Title: Sugarcane embryogenic callus treated with the auxin transport inhibitor TIBA versus untreated callus (1 to 375 of 751)

Sugarcane embryogenic callus was grown in the dark for 21 days on pre-maturation medium with or without 100 µM 2,3,5-triiodobenzoic acid (TIBA). TIBA blocks polar auxin transport. At this dose it inhibited the callus from later differentiating into somatic embryos. Whole callus was compared by label-free data-independent mass spectrometry at the end of pre-maturation.

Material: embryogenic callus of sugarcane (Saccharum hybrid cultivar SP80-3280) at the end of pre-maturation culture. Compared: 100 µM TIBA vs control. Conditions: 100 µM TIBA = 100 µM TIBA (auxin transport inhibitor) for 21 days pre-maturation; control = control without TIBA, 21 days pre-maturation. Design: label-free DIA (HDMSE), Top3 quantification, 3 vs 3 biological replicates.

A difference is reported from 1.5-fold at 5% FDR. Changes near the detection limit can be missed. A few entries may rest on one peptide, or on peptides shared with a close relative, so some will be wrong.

Of 1196 proteins compared, 368 were higher and 383 lower in “100 µM TIBA” than in “control”.

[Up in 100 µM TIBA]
Sspon.05G0019370-3D (laccase-25-like): 38×; Sspon.01G0013780-1A (chitinase 8-like): 30×; Sspon.08G0002020-1A (glutathione transferase GST 23-like): 28×; Sspon.05G0017080-2D (2-alkenal reductase (NADP(+)-dependent)): 22×; Sspon.02G0015350-3C (alpha-amylase type A isozyme): 20×; Sspon.04G0013460-1P (cinnamoyl CoA reductase-like 2a): 20×; Sspon.07G0016910-2B (peroxidase 4-like): 19×; Sspon.03G0025980-1B (cationic peroxidase SPC4-like): 17×; Sspon.03G0037780-1C (cationic peroxidase SPC4-like): 17×; Sspon.05G0006050-2B (Glutamate dehydrogenase 2, mitochondrial): 17×; Sspon.05G0014650-2P (bifunctional L-3-cyanoalanine synthase/cysteine synthase 2, mitochondrial): 17×; Sspon.08G0016560-1A (probable aldo-keto reductase 2): 14×.
Sspon.05G0036460-1C (peroxidase 4-like isoform X3): 14×; Sspon.04G0002120-1A (subtilisin-like protease SBT1.4): 14×; Sspon.03G0004220-1A (cysteine proteinase inhibitor): 14×; Sspon.07G0013160-2B (sulfite oxidase-like): 13×; Sspon.02G0010510-2B (beta-glucosidase 31-like): 13×; Sspon.03G0026550-1B (glutathione S-transferase GST 21 isoform X1): 12×; Sspon.03G0000020-2B (Glucan endo-1,3-beta-glucosidase GII): 12×; Sspon.01G0017980-1A (Chitinase 2): 11×; Sspon.03G0023790-1A (heme-binding protein 2): 11×; Sspon.02G0023570-1A (Leucine-rich repeat extensin-like protein 6): 11×; Sspon.01G0019380-1A (NADPH-dependent aldehyde reductase-like protein, chloroplastic): 10×; Sspon.04G0011260-1A (acetyl-coenzyme A synthetase, chloroplastic/glyoxysomal): 10×.
Sspon.01G0060870-1D (Peroxidase 2): 10×; Sspon.05G0010450-1A (NAD(P)-linked oxidoreductase superfamily protein): 10×; Sspon.04G0036070-1D (Salutaridine reductase): 9.9×; Sspon.05G0004030-1A (alternative oxidase 1): 9.5×; Sspon.01G0008160-1A (acetate/butyrate--CoA ligase AAE7, peroxisomal-like): 9.2×; Sspon.01G0040880-2C (probable glutathione S-transferase GSTU6): 9.1×; Sspon.05G0019730-3D (cyanidin 3-O-rutinoside 5-O-glucosyltransferase): 8.8×; Sspon.01G0013330-2P (glutathione S-transferase U17): 8.8×; Sspon.02G0013850-1A (cysteine proteinase 2): 8.8×; Sspon.06G0004300-1A (monodehydroascorbate reductase 4, cytosolic): 8.6×; Sspon.01G0049390-1B (peroxidase 35): 7.9×; Sspon.08G0022550-1B (probable cinnamyl alcohol dehydrogenase 1): 7.8×.
Sspon.03G0040280-1C (pathogenesis-related protein): 7.6×; Sspon.02G0025640-1P (probable aldo-keto reductase 3): 7.5×; Sspon.02G0008840-2C (probable inactive purple acid phosphatase 29): 7.5×; Sspon.02G0052850-1C (patatin-like protein 1): 7.5×; Sspon.07G0005850-1P (alanine--glyoxylate aminotransferase 2 homolog 3, mitochondrial-like): 7.5×; Sspon.08G0001270-1A (endoplasmin homolog): 7.4×; Sspon.06G0016290-1A (defence-related protein precursor): 7.4×; Sspon.01G0044460-3D (cytochrome b5): 7.2×; Sspon.05G0017050-2C (Chitinase 2): 7.2×; Sspon.05G0002290-4D (oryzain alpha chain): 7.2×; Sspon.04G0028680-1P (4-hydroxyphenylpyruvate dioxygenase): 7.1×; Sspon.05G0002880-2C (ABC transporter C family member 2-like): 7×.
Sspon.05G0019710-1P (long chain acyl-CoA synthetase 6, peroxisomal-like): 6.8×; Sspon.05G0031550-1P (endonuclease 2-like): 6.5×; Sspon.02G0012850-2B (glutathione transferase GST 23): 6.4×; Sspon.07G0008410-2B (chitinase 2-like): 6.3×; Sspon.01G0029940-1P (Indole-3-acetaldehyde oxidase): 6.2×; Sspon.05G0019740-1A (cyanidin 3-O-rutinoside 5-O-glucosyltransferase-like): 6.2×; Sspon.02G0032070-1A (cationic peroxidase SPC4-like): 6.1×; Sspon.07G0013140-1A (glutathione S-transferase 4): 5.8×; Sspon.01G0001950-2B (Chitin elicitor-binding protein): 5.8×; Sspon.07G0009570-2B (UDP-glucuronic acid decarboxylase 4): 5.7×; Sspon.07G0014010-1A (peroxidase 2): 5.5×; Sspon.08G0026670-1C (probable aquaporin TIP2-2): 5.4×.
Sspon.03G0037760-1C (Aldolase-type TIM barrel family protein): 5.3×; Sspon.03G0015960-3C (aspartic proteinase-like): 5.2×; Sspon.02G0026790-1P (xylanase inhibitor protein 1-like): 5.1×; Sspon.03G0022700-2B (cytokinin dehydrogenase 1-like): 5.1×; Sspon.01G0013400-1A (probable glutathione S-transferase GSTU6): 5.1×; Sspon.07G0013790-2B (aspartic proteinase-like): 5×; Sspon.07G0012160-1A (acyl-coenzyme A oxidase 4, peroxisomal-like): 5×; Sspon.01G0012880-3C (Allene oxide cyclase, chloroplastic): 5×; Sspon.05G0020400-1P (alpha-L-arabinofuranosidase 1): 5×; Sspon.01G0013360-2P (probable glutathione S-transferase GSTU6): 5×; Sspon.04G0009480-1A (ras-related protein Rab-2-B-like): 4.9×; Sspon.05G0003070-1A (probable cinnamyl alcohol dehydrogenase 1): 4.8×.
Sspon.08G0016100-1A (hypersensitive-induced response protein 4): 4.7×; Sspon.08G0024680-2P (chitinase): 4.7×; Sspon.04G0031260-1C (alpha-amylase type B isozyme-like): 4.6×; Sspon.07G0037800-1D (alanine--tRNA ligase): 4.6×; Sspon.01G0052330-1C (pyruvate decarboxylase 2): 4.5×; Sspon.01G0039080-1B (Glutathione S-transferase L2 chloroplastic): 4.5×; Sspon.01G0026180-1A (microsomal glutathione S-transferase 3): 4.4×; Sspon.01G0047800-1B (calreticulin-like): 4.3×; Sspon.06G0002960-1A (probable aldo-keto reductase 2): 4.3×; Sspon.07G0027630-2D (cytochrome b5): 4.3×; Sspon.06G0002220-1A (myosin heavy chain-related): 4.3×; Sspon.05G0006050-1A (Glutamate dehydrogenase 2, mitochondrial): 4.3×.
Sspon.03G0015040-1A (S-adenosylmethionine synthase 1): 4.2×; Sspon.01G0017210-1A (alanine aminotransferase 2): 4.2×; Sspon.03G0015030-1P (peroxidase 1-like): 4.2×; Sspon.06G0018510-3C (probable glutathione S-transferase GSTU6): 4.1×; Sspon.03G0021100-2C (Serine carboxypeptidase-like 27): 4.1×; Sspon.01G0020890-2B (membrane steroid-binding protein 1): 4.1×; Sspon.07G0029210-1B (Beta-galactosidase 9): 3.9×; Sspon.03G0006720-3P (hexokinase-5): 3.9×; Sspon.04G0020320-1A (UTP--glucose-1-phosphate uridylyltransferase-like): 3.9×; Sspon.05G0017040-1A (Chitinase 2): 3.8×; Sspon.02G0011520-2B (heat shock 70 kDa protein, mitochondrial-like): 3.8×; Sspon.04G0021090-2D (RuBisCO large subunit-binding protein subunit beta, chloroplastic): 3.7×.
Sspon.08G0013440-2C (pyrophosphate-energized vacuolar membrane proton pump): 3.7×; Sspon.08G0003190-2B (cysteine protease Mir1): 3.7×; Sspon.08G0016070-2B (BUD13 homolog): 3.7×; Sspon.07G0012310-1A (cysteine-rich repeat secretory protein 55-like): 3.7×; Sspon.01G0020210-1A (alpha-galactosidase isoform X1): 3.6×; Sspon.04G0016680-3C (Pyrophosphate-energized vacuolar membrane proton pump 1): 3.5×; Sspon.01G0007600-1A (beta-glucosidase BoGH3B-like): 3.5×; Sspon.06G0016650-1T (xylanase inhibitor protein 2-like): 3.5×; Sspon.01G0008000-1T (pathogenesis-related protein 1): 3.4×; Sspon.06G0008240-1A (ADP-ribosylation factor 3): 3.4×; Sspon.01G0047810-2D (acylpyruvase FAHD1, mitochondrial): 3.3×; Sspon.01G0013410-2P (probable glutathione S-transferase GSTU6): 3.3×.
Sspon.01G0052010-1P (heat shock cognate 70 kDa protein-like): 3.3×; Sspon.05G0007390-2B (isocitrate dehydrogenase): 3.3×; Sspon.03G0018740-1A (acetyl-CoA acetyltransferase, cytosolic 1-like isoform X1): 3.2×; Sspon.03G0021910-2B (phospholipase D alpha 1): 3.2×; Sspon.04G0021790-1B (glutathione reductase, cytosolic): 3.2×; Sspon.02G0036590-2C (Cathepsin B-like cysteine proteinase 3): 3.2×; Sspon.02G0030560-1A (pyrophosphate-energized membrane proton pump 3-like): 3.2×; Sspon.07G0000930-1A (jacalin-related lectin 3): 3.2×; Sspon.01G0030730-1A (dihydrolipoyllysine-residue acetyltransferase component 1 of pyruvate dehydrogenase complex, mitochondrial): 3.1×; Sspon.01G0037520-1B (reticulon-like protein B2): 3.1×; Sspon.08G0013010-3D (retrotransposon protein, putative, Ty1-copia subclass): 3.1×; Sspon.08G0022540-1B (sucrose synthase 1): 3.1×.
Sspon.04G0023890-1B (Peroxisome biogenesis protein 19-1): 3.1×; Sspon.01G0036320-2D (allene oxide synthase 2): 3.1×; Sspon.06G0027590-1P (basic 7S globulin): 3.1×; Sspon.04G0004530-1P (aspartyl protease family protein At5g10770-like): 3.1×; Sspon.01G0000110-1P (palmitoyl-protein thioesterase 1): 3.1×; Sspon.04G0031260-2D (alpha-amylase type B isozyme-like): 3.1×; Sspon.04G0016680-1P (pyrophosphate-energized vacuolar membrane proton pump): 3×; Sspon.03G0022100-1A (aromatic aminotransferase ISS1): 3×; Sspon.04G0012410-2C (cysteine proteinase 1): 3×; Sspon.04G0014420-2P (peroxidase P7-like): 3×; Sspon.07G0004190-1P (Ras-related protein Rab7): 2.9×; Sspon.01G0013330-1A (Glutathione S-transferase U17): 2.9×.
Sspon.01G0040760-2C (cysteine proteinase inhibitor 8-like): 2.9×; Sspon.02G0046580-1C (xylose isomerase): 2.9×; Sspon.04G0013020-1A (Peroxisomal fatty acid beta-oxidation multifunctional protein): 2.9×; Sspon.01G0037280-2C (V-type proton ATPase subunit a3): 2.9×; Sspon.07G0016700-4D (ferritin-1, chloroplastic): 2.9×; Sspon.01G0008490-1P (calmodulin-7-like isoform X2): 2.9×; Sspon.02G0007660-1A (Serine carboxypeptidase-like): 2.9×; Sspon.07G0007390-2P (Putative patellin family protein): 2.8×; Sspon.01G0042790-1B (Alanine aminotransferase 2): 2.8×; Sspon.02G0021530-2B (calreticulin): 2.8×; Sspon.01G0033960-1A (Cysteine proteinase inhibitor 8): 2.8×; Sspon.06G0027590-2C (basic 7S globulin): 2.8×.
Sspon.05G0012190-1A (calnexin homolog): 2.8×; Sspon.02G0038250-2C (probable endo-1,3(4)-beta-glucanase ARB_01444): 2.8×; Sspon.04G0025740-1B (copper transport protein ATX1-like isoform X2): 2.7×; Sspon.08G0016550-1A (probable aldo-keto reductase 2): 2.7×; Sspon.02G0041800-1B (xylanase inhibitor protein 1-like): 2.7×; Sspon.03G0030930-1B (Pentatricopeptide (PPR) repeat protein-like): 2.7×; Sspon.02G0052310-1C (phospholipase A-2-activating protein): 2.7×; Sspon.03G0042170-2D (1-aminocyclopropane-1-carboxylate oxidase 1): 2.7×; Sspon.03G0015020-1A (peroxidase 5-like): 2.6×; Sspon.01G0042430-1B (methylenetetrahydrofolate reductase 1): 2.6×; Sspon.02G0018040-1A (probable aldo-keto reductase 3): 2.6×; Sspon.06G0004300-2D (monodehydroascorbate reductase 4, cytosolic): 2.6×.

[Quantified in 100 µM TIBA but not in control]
Sspon.05G0035000-1C (Salt stress-induced protein): 3/3 replicates; Sspon.01G0015610-4D (serine carboxypeptidase-like 2): 3/3 replicates; Sspon.02G0015350-4D (alpha-amylase type A isozyme): 3/3 replicates; Sspon.02G0025610-1A (probable aldo-keto reductase 3): 3/3 replicates; Sspon.02G0025580-1T (probable aldo-keto reductase 3): 3/3 replicates; Sspon.08G0016530-1A (pathogenesis-related maize seed protein): 3/3 replicates; Sspon.05G0017050-1A (chitinase 2-like): 3/3 replicates; Sspon.03G0038940-2P (probable glutathione S-transferase): 3/3 replicates; Sspon.07G0015720-1A (maize proteinase inhibitor): 3/3 replicates; Sspon.03G0009830-1T (acidic endochitinase): 3/3 replicates; Sspon.06G0021320-1B (alpha carbonic anhydrase 7-like): 3/3 replicates; Sspon.02G0002640-1A (peroxidase 2-like): 3/3 replicates; Sspon.04G0014420-1A (peroxidase 70-like): 3/3 replicates; Sspon.03G0024960-1A (Plasma membrane-associated cation-binding protein 1): 3/3 replicates; Sspon.07G0015710-1P (subtilisin-chymotrypsin inhibitor-2B): 3/3 replicates; Sspon.07G0016910-1P (peroxidase 4-like): 3/3 replicates; Sspon.01G0013420-2B (putative glutathione S-transferase GSTU6): 3/3 replicates; Sspon.03G0026850-1B (Glucan endo-1,3-beta-glucosidase GII): 3/3 replicates; Sspon.01G0013410-3P (probable glutathione S-transferase GSTU6): 3/3 replicates; Sspon.03G0007950-1A (probable cytokinin riboside 5'-monophosphate phosphoribohydrolase LOGL1): 3/3 replicates; Sspon.06G0010980-1A (caffeic acid 3-O-methyltransferase): 3/3 replicates; Sspon.05G0016140-1P (dirigent protein 21-like): 3/3 replicates.
Sspon.08G0003790-4D (putative alpha-glucosidase): 3/3 replicates; Sspon.03G0026840-1B (glucan endo-1,3-beta-glucosidase GV): 3/3 replicates; Sspon.04G0014980-2P (beta-galactosidase 9): 3/3 replicates; Sspon.01G0030000-1A (indole-3-acetaldehyde oxidase): 3/3 replicates; Sspon.03G0021200-1A (pyruvate decarboxylase 1): 3/3 replicates; Sspon.03G0008520-1A (glutathione S-transferase L2, chloroplastic-like): 3/3 replicates; Sspon.07G0015920-1A (maize proteinase inhibitor): 3/3 replicates; Sspon.03G0013610-1A (peroxidase 72): 3/3 replicates; Sspon.03G0007760-1A (zinc finger CCHC domain-containing protein 9 isoform X3): 3/3 replicates.

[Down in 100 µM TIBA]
Sspon.07G0034100-2D (2-alkenal reductase (NADP(+)-dependent)-like): 26×; Sspon.01G0035630-2D (Vicilin-like seed storage protein): 25×; Sspon.01G0035630-1B (Vicilin-like seed storage protein): 17×; Sspon.03G0029670-1B (fructose-bisphosphate aldolase, cytoplasmic isozyme): 14×; Sspon.01G0048710-2D (globulin 2 precursor): 13×; Sspon.06G0006110-2B (HMG-Y-related protein A): 13×; Sspon.02G0034270-2P (40S ribosomal protein S3a): 11×; Sspon.06G0002800-1A (non-specific lipid transfer protein GPI-anchored 1): 10×; Sspon.08G0021760-1B (pyrophosphate--fructose 6-phosphate 1-phosphotransferase subunit beta-like): 9.9×; Sspon.04G0000320-1A (probable mediator of RNA polymerase II transcription subunit 36b): 9.5×; Sspon.02G0032530-2B (Plasma membrane ATPase): 9.4×; Sspon.01G0057070-2D (CBS domain-containing protein CBSX3, mitochondrial): 9.3×; Sspon.01G0049540-1P (eukaryotic translation initiation factor 5A-2): 9.2×; Sspon.01G0028210-1A (probable histone H2A variant 3): 8.4×; Sspon.03G0033350-2C (DEAD-box ATP-dependent RNA helicase 15): 8.4×; Sspon.01G0038140-1B (vicilin-like seed storage protein At2g28490): 8.3×; Sspon.06G0013830-2B (Serine hydroxymethyltransferase 4): 8×; Sspon.06G0020440-3D (RNA-binding protein 1-like): 7.7×; Sspon.01G0007290-1A (histone H2A): 7.6×; Sspon.03G0035150-3D (Pollen-specific protein like): 7.4×; Sspon.01G0002060-1A (NHP2-like protein 1): 7.3×; Sspon.05G0030670-1P (macrophage migration inhibitory factor homolog isoform X1): 7.3×; Sspon.05G0030670-1B (macrophage migration inhibitory factor homolog isoform X1): 7×; Sspon.02G0018440-2B (protein SRC2 homolog): 6.7×; Sspon.04G0018470-1A (eukaryotic initiation factor 4A): 6.5×.
Sspon.07G0035300-1D (Ubiquitin-conjugating enzyme E2 36): 6.4×; Sspon.07G0034100-1C (2-alkenal reductase (NADP(+)-dependent)-like): 6.3×; Sspon.01G0034580-2D (60S ribosomal protein L5-1): 6.3×; Sspon.02G0022200-1A (40S ribosomal protein S12): 6.2×; Sspon.06G0003910-1P (proteasome subunit alpha type-7-B): 6.1×; Sspon.02G0003430-1A (60S ribosomal protein L27a-3): 6×; Sspon.01G0028490-1A (60S ribosomal protein L13a-4): 5.8×; Sspon.06G0016530-1P (DEAD-box ATP-dependent RNA helicase 52C-like): 5.3×; Sspon.02G0040450-2D (prohibitin-2, mitochondrial-like): 5.2×; Sspon.03G0007870-1A (WD-40 repeat-containing protein MSI4): 5.2×; Sspon.02G0004830-1A (polygalacturonase inhibitor 1): 5×; Sspon.08G0000260-2C (splicing factor 3B subunit 2-like): 4.9×; Sspon.04G0017510-2B (Cullin-associated NEDD8-dissociated protein 1): 4.9×; Sspon.04G0000890-1A (60S ribosomal protein L23): 4.8×; Sspon.08G0012290-1A (40S ribosomal protein S17-4): 4.7×; Sspon.02G0011010-1A (60S ribosomal protein L32-1): 4.6×; Sspon.01G0005150-1A (inositol-3-phosphate synthase): 4.6×; Sspon.03G0027870-1B (uridine 5'-monophosphate synthase): 4.6×; Sspon.03G0016950-2B (26S proteasome non-ATPase regulatory subunit 14 homolog): 4.5×; Sspon.01G0009440-1A (60S ribosomal protein L22-2): 4.5×; Sspon.01G0024520-3C (5-methyltetrahydropteroyltriglutamate--homocysteine methyltransferase 1): 4.5×; Sspon.01G0032270-1A (40S ribosomal protein S4): 4.5×; Sspon.02G0013220-2P (alpha-amylase isozyme 3B): 4.4×; Sspon.07G0010540-1A (40S ribosomal protein S4): 4.3×; Sspon.06G0000420-2B (Protein EXORDIUM-like 2): 4.3×.
Sspon.07G0002670-1A (Guanine nucleotide-binding protein subunit beta-like protein A): 4.3×; Sspon.08G0009020-1A (protein adenylyltransferase SelO-like): 4.3×; Sspon.01G0001060-2B (T-complex protein 1 subunit delta): 4.3×; Sspon.02G0024200-1A (CSC1-like protein ERD4): 4.2×; Sspon.01G0032350-1A (prohibitin-1, mitochondrial-like): 4.2×; Sspon.06G0003710-1T (sorbitol dehydrogenase): 4.2×; Sspon.03G0001320-1A (60S ribosomal protein L5-1): 4.2×; Sspon.03G0007740-1P (mitochondrial outer membrane protein porin 4-like): 4.1×; Sspon.06G0023150-1B (RNA-binding KH domain-containing protein): 4.1×; Sspon.01G0012730-1A (probable indole-3-acetic acid-amido synthetase GH3.8): 4.1×; Sspon.02G0007310-1A (Nucleoside diphosphate kinase 1): 4×; Sspon.05G0001800-3D (26S proteasome non-ATPase regulatory subunit 7 homolog A): 4×; Sspon.02G0006700-2C (Reactive Intermediate Deaminase A, chloroplastic): 3.9×; Sspon.02G0000460-1A (ubiquitin-activating enzyme E1 3 isoform X2): 3.9×; Sspon.01G0037080-1B (26S proteasome non-ATPase regulatory subunit 4): 3.8×; Sspon.03G0006680-1P (NADP-dependent malic enzyme): 3.8×; Sspon.02G0016080-1A (ribosomal protein L35A): 3.7×; Sspon.03G0016300-1A (pentatricopeptide repeat-containing protein At1g80270, mitochondrial-like): 3.7×; Sspon.01G0025080-2C (acidic leucine-rich nuclear phosphoprotein 32-related protein 2): 3.7×; Sspon.03G0011340-3C (UBP1-associated protein 2C): 3.6×; Sspon.05G0002580-1A (40S ribosomal protein S11): 3.6×; Sspon.01G0010410-1P (chaperonin): 3.6×; Sspon.05G0002870-1A (probable glutathione S-transferase GSTU1): 3.6×; Sspon.02G0007110-1A (ATP synthase subunit delta', mitochondrial): 3.6×; Sspon.05G0007230-1A (peroxygenase): 3.6×.
Sspon.01G0000620-2B (actin-related protein 4): 3.5×; Sspon.02G0025080-2B (TPR domain containing protein): 3.5×; Sspon.02G0011320-2B (methyl binding domain protein 111 isoform X2): 3.5×; Sspon.08G0015870-1A (Proteasome subunit beta type-6): 3.5×; Sspon.08G0016410-2B (histone H1): 3.5×; Sspon.02G0041180-2C (V-type proton ATPase subunit G1-like): 3.5×; Sspon.04G0000870-1A (alcohol dehydrogenase class-3): 3.4×; Sspon.01G0052750-1C (40S ribosomal protein S28): 3.4×; Sspon.04G0003910-4D (40S ribosomal protein S8): 3.4×; Sspon.02G0026680-3C (eukaryotic translation initiation factor 3 subunit I): 3.4×; Sspon.06G0013250-1A (GroES-like zinc-binding alcohol dehydrogenase family protein): 3.4×; Sspon.04G0001300-1A (26S proteasome regulatory subunit 6A homolog): 3.3×; Sspon.07G0011510-1A (Heat shock protein 4): 3.3×; Sspon.07G0005770-1A (DNA replication licensing factor MCM3 homolog 2): 3.3×; Sspon.01G0014210-1A (nucleoside diphosphate kinase 1): 3.3×; Sspon.07G0007970-1A (tubulin beta-2 chain): 3.3×; Sspon.03G0025190-1A (OB-fold nucleic acid binding domain containing protein): 3.3×; Sspon.01G0024930-2B (globulin-1 S allele-like): 3.3×; Sspon.02G0018440-1A (protein SRC2 homolog): 3.3×; Sspon.04G0008430-1A (Sister chromatid cohesion protein PDS5 B-B): 3.2×; Sspon.04G0024680-1B (Adenine phosphoribosyltransferase 2): 3.2×; Sspon.07G0019530-3C (probable L-ascorbate peroxidase 6, chloroplastic/mitochondrial): 3.2×; Sspon.06G0009570-2B (Obg-like ATPase 1): 3.2×; Sspon.07G0003080-3C (Cyclin/Brf1-like TBP-binding protein): 3.2×; Sspon.04G0011740-1A (acetolactate synthase): 3.2×.
Sspon.01G0025420-1A (proteasome subunit beta type-2): 3.1×; Sspon.01G0022700-1A (60S ribosomal protein L10-3): 3.1×; Sspon.05G0013190-1A (eukaryotic translation initiation factor 3 subunit H): 3.1×; Sspon.02G0028590-1A (DNA replication licensing factor MCM7): 3.1×; Sspon.06G0008230-1P (aspartate carbamoyltransferase, chloroplastic): 3.1×; Sspon.06G0010630-2B (40S ribosomal protein S3-3): 3.1×; Sspon.06G0029810-1C (early nodulin-like protein 1): 3×; Sspon.02G0010980-1A (probable glucan endo-1,3-beta-glucosidase A6): 3×; Sspon.02G0023270-1A (thioredoxin H-type): 3×; Sspon.03G0022710-1P (eukaryotic translation initiation factor 3 subunit A): 3×; Sspon.08G0008780-3C (formate dehydrogenase 1, mitochondrial): 3×; Sspon.01G0030800-1A (predicted protein): 3×; Sspon.04G0010990-1A (2-hydroxy-3-oxopropionate reductase): 3×; Sspon.06G0002420-1A (ras-related protein RABA5c-like): 3×; Sspon.03G0008800-2P (ATP synthase subunit beta, mitochondrial): 3×; Sspon.03G0008460-1A (threonine synthase, chloroplastic-like): 2.9×; Sspon.06G0000330-2B (14-3-3-like protein GF14-A): 2.9×; Sspon.01G0028910-2B (glucose-6-phosphate isomerase, cytosolic): 2.9×; Sspon.02G0004590-2B (tubulin alpha-1 chain): 2.9×; Sspon.05G0018670-1A (60S ribosomal protein L3): 2.9×; Sspon.03G0003060-2C (Osmotin-like protein): 2.9×; Sspon.06G0014070-4D (probable bifunctional methylthioribulose-1-phosphate dehydratase/enolase-phosphatase E1): 2.9×; Sspon.08G0011360-2B (annexin D7): 2.9×; Sspon.02G0031680-2D (methyl-CpG-binding domain-containing protein 11-like): 2.8×; Sspon.01G0020450-2B (Nucleic acid binding protein): 2.8×.
Sspon.06G0003910-1A (proteasome subunit alpha type-7-A): 2.8×; Sspon.04G0005910-2B (acetylornithine deacetylase): 2.8×; Sspon.02G0038250-1B (probable endo-1,3(4)-beta-glucanase ARB_01444): 2.8×; Sspon.03G0002980-1A (triosephosphate isomerase, cytosolic): 2.8×; Sspon.07G0033790-1C (enolase 2): 2.8×; Sspon.04G0014380-3D (phosphoenolpyruvate carboxylase 1): 2.8×; Sspon.01G0004450-1A (proteasome subunit alpha type-6): 2.8×; Sspon.04G0014930-4P (elongation factor 1-gamma 3): 2.8×; Sspon.02G0030830-4D (thiosulfate/3-mercaptopyruvate sulfurtransferase 2-like isoform X1): 2.8×; Sspon.07G0005730-1A (40S ribosomal protein S26): 2.7×; Sspon.07G0025720-1P (Calcium-dependent lipid-binding (CaLB domain) family protein): 2.7×; Sspon.03G0014760-1A (GTP-binding protein SAR1A): 2.7×; Sspon.03G0007520-3D (plasminogen activator inhibitor 1 RNA-binding protein): 2.7×; Sspon.05G0011390-1A (40S ribosomal protein S10-1): 2.7×; Sspon.02G0046580-2D (xylose isomerase): 2.7×; Sspon.04G0007470-1A (membrane steroid-binding protein 1): 2.7×; Sspon.01G0014190-1A (RNA-binding KH domain-containing protein PEPPER): 2.7×; Sspon.01G0026110-2B (ornithine aminotransferase, mitochondrial): 2.7×; Sspon.06G0006110-1A (HMG-Y-related protein A): 2.7×; Sspon.01G0008600-1A (14 kDa zinc-binding protein): 2.7×; Sspon.04G0025040-1B (prohibitin-3, mitochondrial-like): 2.7×; Sspon.08G0013830-3D (pre-mRNA-processing-splicing factor 8A): 2.7×; Sspon.07G0010050-3C (ERBB-3 BINDING PROTEIN 1): 2.7×; Sspon.02G0032880-2D (PWWP domain containing protein): 2.6×; Sspon.03G0026850-3D (Serine/arginine repetitive matrix protein 2 isoform 4): 2.6×.
Sspon.08G0011080-2B (Protein BOBBER 1): 2.6×; Sspon.02G0008140-1A (elongation factor 1-alpha): 2.6×; Sspon.04G0019330-3C (SWIb domain-containing protein): 2.6×; Sspon.04G0005750-1A (60S ribosomal protein L12-1): 2.6×; Sspon.06G0000200-2D (puromycin-sensitive aminopeptidase): 2.6×; Sspon.02G0022630-2B (DEAD-box ATP-dependent RNA helicase 52B-like): 2.6×.

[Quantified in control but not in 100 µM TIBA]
Sspon.07G0001630-1A (GTP-binding nuclear protein Ran-2): 3/3 replicates; Sspon.08G0022510-1B (3-oxoacyl-[acyl-carrier-protein] synthase I, chloroplastic): 3/3 replicates; Sspon.01G0014350-1P (probable histone H2AXb): 3/3 replicates; Sspon.05G0016070-3C (serine carboxypeptidase-like 42): 3/3 replicates; Sspon.07G0028580-1B (40S ribosomal protein S16): 3/3 replicates; Sspon.06G0003220-1A (14-3-3-like protein GF14-C): 3/3 replicates; Sspon.02G0013900-1A (aldehyde dehydrogenase family 7 member A1): 3/3 replicates; Sspon.02G0008370-4D (HMG1/2-like protein): 3/3 replicates; Sspon.01G0034840-2C (cell division cycle protein 48 homolog): 3/3 replicates; Sspon.01G0048710-1B (globulin 2 precursor): 3/3 replicates; Sspon.04G0023800-2C (probable phospholipid hydroperoxide glutathione peroxidase): 3/3 replicates; Sspon.01G0051030-1P (Omega-amidase chloroplastic): 3/3 replicates; Sspon.05G0013240-1A (3-oxoacyl-[acyl-carrier-protein] reductase 4-like): 3/3 replicates; Sspon.06G0015400-1P (DUF724 domain-containing protein 2): 3/3 replicates; Sspon.06G0007580-4D (pyrophosphate--fructose 6-phosphate 1-phosphotransferase subunit alpha-like): 3/3 replicates; Sspon.05G0033160-1C (60S acidic ribosomal protein P2A): 3/3 replicates; Sspon.07G0011510-1P (Heat shock 70 kDa protein 14): 3/3 replicates; Sspon.04G0018570-3D (Cycloartenol synthase): 3/3 replicates; Sspon.03G0011900-2B (RGG repeats nuclear RNA binding protein A): 3/3 replicates; Sspon.04G0004650-1A (enhancer of mRNA-decapping protein 4): 3/3 replicates; Sspon.01G0040550-1P (probable indole-3-acetic acid-amido synthetase GH3.8): 3/3 replicates.
Sspon.07G0019700-1A (dihydrolipoyllysine-residue acetyltransferase component 5 of pyruvate dehydrogenase complex, chloroplastic): 3/3 replicates; Sspon.04G0017870-2B (SNF1-related protein kinase regulatory subunit gamma-like PV42a): 3/3 replicates; Sspon.03G0003520-1P (cinnamoyl-CoA reductase 1): 3/3 replicates; Sspon.08G0007220-1A (T-complex protein 1 subunit epsilon-like): 3/3 replicates; Sspon.02G0000500-2P (26S proteasome regulatory subunit 4 homolog): 3/3 replicates; Sspon.03G0013340-2B (DEAD-box ATP-dependent RNA helicase 40-like isoform X1): 3/3 replicates; Sspon.03G0004290-2P (phosphoglycerate kinase, chloroplastic): 3/3 replicates; Sspon.08G0009820-1A (binding): 3/3 replicates; Sspon.06G0017490-3D (Splicing factor U2af large subunit A): 3/3 replicates; Sspon.03G0026810-1B (RNA-binding (RRM/RBD/RNP motifs) family protein): 3/3 replicates; Sspon.03G0009670-2C (aspartic proteinase oryzasin-1-like): 3/3 replicates.

Defence and cell-wall proteins are higher with TIBA: peroxidases, chitinases, glutathione S-transferases and proteinase inhibitors, plus lignin-pathway enzymes (cinnamoyl-CoA reductase, caffeic acid O-methyltransferase, a laccase). Ribosomal proteins, translation initiation factors, some histone H2A variants and vicilin- and globulin-type storage proteins are lower, and the auxin-inducible GH3.8 enzyme was detected only in untreated callus. TIBA-treated callus does not go on to form embryos normally, so part of the difference reflects a changed developmental state rather than a direct effect of the drug.